RPS1B (Small ribosomal subunit protein eS1B), Saccharomyces cerevisiae [P23248]

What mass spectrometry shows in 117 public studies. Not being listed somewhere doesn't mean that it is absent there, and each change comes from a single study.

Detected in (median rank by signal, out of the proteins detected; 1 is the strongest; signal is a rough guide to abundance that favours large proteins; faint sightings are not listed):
* meiotic cells: rank 49 of 2600 (1 study)
* cultured cells: rank 92 of 2500 (94 studies, middle half 42 to 210)
* colonies: rank 110 of 2500 (1 study)
* yeast bread (Triticum aestivum with Saccharomyces cerevisiae): rank 200 of 1400 (1 study)

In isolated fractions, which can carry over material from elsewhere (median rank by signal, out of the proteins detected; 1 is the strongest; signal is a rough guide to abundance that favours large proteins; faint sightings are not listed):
* cultured cells, ribosomes: rank 3 of 1900 (1 study)
* cultured cells, chromatin: rank 26 of 4300 (2 studies, 16 to 36)
* cultured cells, nucleus: rank 40 of 3400 (2 studies, 5 to 76)
* cultured cells, size-exclusion fraction 5 (high molecular weight): rank 22 of 610 (1 study)
* cultured cells, size-exclusion fraction 6 (high molecular weight): rank 22 of 580 (1 study)
* cultured cells, heavy polysome fraction F5: rank 25 of 680 (1 study)
* cultured cells, soluble fraction: rank 49 of 2200 (4 studies, 9 to 150)
* cultured cells, insoluble fraction: rank 60 of 3000 (2 studies, 23 to 98)
* cultured cells, polysome fraction F4: rank 34 of 810 (1 study)
* cultured cells, polysome fraction F3: rank 36 of 840 (1 study)
* cultured cells, polysome fraction F2 (disomes): rank 39 of 920 (1 study)
* cultured cells, pellet fraction (high molecular weight complexes): rank 41 of 830 (1 study)
* cultured cells, 78,000 g pellet: rank 79 of 2800 (1 study)
* cultured cells, 24,000 g pellet: rank 92 of 3400 (1 study)
* cultured cells, monosome fraction F1: rank 52 of 1000 (1 study)
* cultured cells, 12,000 g pellet: rank 100 of 3600 (1 study)
* cultured cells, 1,000 g pellet: rank 120 of 3900 (1 study)
* cultured cells, cytosol: rank 100 of 2600 (1 study)
* cultured cells, 3,000 g pellet: rank 150 of 3900 (1 study)
* cultured cells, 6,000 g pellet: rank 160 of 4000 (1 study)
* cultured cells, mitochondria: rank 210 of 2900 (4 studies, 170 to 800)
* cultured cells, vacuolar membrane: rank 210 of 2600 (1 study)
* cultured cells, crude membranes: rank 440 of 3500 (1 study)
* cultured cells, vacuoles: rank 350 of 2000 (3 studies, 88 to 460)
* cultured cells, carbonate-washed membranes: rank 540 of 2900 (1 study)

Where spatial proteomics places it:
* ribosome: yeast cells

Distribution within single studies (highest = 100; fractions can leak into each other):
* fractions of cultured cells: crude membranes 100, carbonate-washed membranes 92, whole 55, ER membranes, Rtn1 immunoisolation 19
* fractions of cultured cells: 100 kDa filter retentate 100, 30 kDa filter retentate 6, 50 kDa filter retentate 3
* fractions of cultured cells: 78,000 g pellet 100, 24,000 g pellet 39, cytosol 37, 1,000 g pellet 27, down to 6,000 g pellet 14

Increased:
* YPGE (glycerol and ethanol) vs YPD (glucose) medium, both in stationary phase — Saccharomyces cerevisiae cells — 11× (n=3)
* 12 °C vs 30 °C — Saccharomyces cerevisiae bioethanol strain Ethanol Red grown in anaerobic glucose-limited chemostats — 25× (n=3)
* 0.45 mM H2O2 (15 min) vs untreated, monosome fraction — sucrose gradient fractions of formaldehyde-crosslinked cytoplasmic extracts from Saccharomyces cerevisiae BY4741 cells — 5.2× (n=4)
* 10 mM 3-AT (15 min) vs untreated, monosome fraction — sucrose gradient fractions of formaldehyde-crosslinked cytoplasmic extracts from Saccharomyces cerevisiae BY4741 cells — 5.1× (n=4)
* 2 h recovery vs YPE growth, wild type — Saccharomyces cerevisiae cells — 1.6× (n=3)

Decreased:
* stationary phase vs logarithmic phase, both in YPD medium — Saccharomyces cerevisiae cells — 16× (n=2)
* tunicamycin (4 h) vs untreated — wild-type Saccharomyces cerevisiae cells grown in SCD medium — 1.9× (n=4)
* tunicamycin (4 h) vs untreated, in rpn4 deletion cells — wild-type Saccharomyces cerevisiae cells grown in SCD medium — 1.6× (n=4)
* 37 °C for 30 min then recovery at 25 °C vs 25 °C — soluble fraction of Saccharomyces cerevisiae cultures — 1.6× (n=3)
* 42 °C for 30 min then recovery at 25 °C vs 25 °C — soluble fraction of Saccharomyces cerevisiae cultures — 2.9× (n=3)
* Hsf1 depletion with Msn2/Msn4 deletion vs wild type, at 37 °C for 60 min — Saccharomyces cerevisiae cells — 1.7× (n=3)
* ethanol vs glucose as carbon source, wild type — Saccharomyces cerevisiae cells — 2× (n=4)

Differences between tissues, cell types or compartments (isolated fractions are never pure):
* pellet vs supernatant fraction, unstressed — high-speed sedimentation fractions of cross-linked lysate of Saccharomyces cerevisiae cells expressing Myc-tagged Tpk3 — 2.9× lower (n=3)
* Elo3-isolated ER membranes vs whole cell lysate — Saccharomyces cerevisiae cells expressing Elo3 bait grown in SCD complete medium — 3.8× lower (n=3)
* Rtn1-isolated ER membranes vs whole cell lysate — Saccharomyces cerevisiae cells expressing Rtn1 bait grown in SCD complete medium — 3.4× lower (n=3)

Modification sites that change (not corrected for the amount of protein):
* S169 phosphorylation (P23248): 8 days of starvation vs exponential growth, both untreated — Saccharomyces cerevisiae cells grown in SD medium — quantified only in day 8 untreated (n=3)
* S245 phosphorylation (P23248): 8 days of starvation vs exponential growth, both untreated — Saccharomyces cerevisiae cells grown in SD medium — 5× higher (n=3)
* S245 phosphorylation (P23248): starvation vs exponential growth — Saccharomyces cerevisiae BY4741 cells — 3× higher (n=2)
* T254 phosphorylation (P23248): 8 days of starvation vs exponential growth, both untreated — Saccharomyces cerevisiae cells grown in SD medium — quantified only in day 8 untreated (n=3)
* T254 phosphorylation (P23248): nitrogen starvation vs exponential growth, wild type — Saccharomyces cerevisiae wild-type cells grown in synthetic dextrose complete medium — 2.1× lower (n=6)
* T254 phosphorylation (P23248): starvation vs exponential growth — Saccharomyces cerevisiae BY4741 cells — 12× higher (n=2)